Title: CFC21_061153, Non-specific lipid-transfer protein in Triticum aestivum [A0A3B6JF64]

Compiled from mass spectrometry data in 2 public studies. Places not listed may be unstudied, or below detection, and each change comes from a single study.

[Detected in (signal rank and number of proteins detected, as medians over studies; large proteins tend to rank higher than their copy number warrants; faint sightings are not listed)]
  sourdough bread (microbial community with Triticum aestivum); #890 of 1800 (1 study)
  yeast bread (Triticum aestivum with Saccharomyces cerevisiae); #810 of 1400 (1 study)

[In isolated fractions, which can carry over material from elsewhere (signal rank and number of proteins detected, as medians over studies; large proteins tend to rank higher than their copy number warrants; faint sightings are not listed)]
  grain, chloroform-methanol extract; #19 of 140 (1 study)